Small molecules in leaves of field-grown maize B73 at ambient ozone, negative-mode LC-MS

Maize inbred line B73 was grown in a replicated field experiment at ambient ozone of about 40 ppb, the control condition in an experiment on how elevated ozone harms the crop. Leaf extracts were analysed by reversed-phase liquid chromatography and mass spectrometry in negative ion mode, which favours acidic compounds such as organic acids and sugar acids.

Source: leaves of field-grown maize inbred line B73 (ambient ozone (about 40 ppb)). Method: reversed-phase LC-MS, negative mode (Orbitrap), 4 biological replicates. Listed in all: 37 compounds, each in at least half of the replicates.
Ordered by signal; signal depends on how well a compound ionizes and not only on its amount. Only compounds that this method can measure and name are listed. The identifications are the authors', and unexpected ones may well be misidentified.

trans-Aconitic acid; myo-Inositol; Gluconic acid; Citric acid; Glyceric acid; Quinic acid; Aspartic acid; Threonine; Azelaic acid; Sorbitol; Glucuronic acid; Glucaric acid; Glutamine; Xylitol; Thymidine; Glycolic acid; Guanosine; 4-Hydroxybenzoic acid; 4-Coumaric acid; Nicotinic acid; Salicylic acid; Serine; 4-Hydroxybenzaldehyde.
Histidine; Ferulic acid; Asparagine; Pyroglutamic acid; Allantoin; Caffeic acid; Decanoic acid; Suberic acid; Proline; beta-Alanine; Raffinose; Orotic acid; 3-Hydroxyanthranilic acid; Uric acid.

trans-Aconitic acid and myo-inositol top the list; grasses including maize are known to accumulate trans-aconitate in their leaves. Other organic acids such as citric, glyceric, quinic and gluconic acid follow, together with polyols such as sorbitol and xylitol and small amounts of salicylic acid. Identities rest on mass and retention time, so closely related isomers may be confused.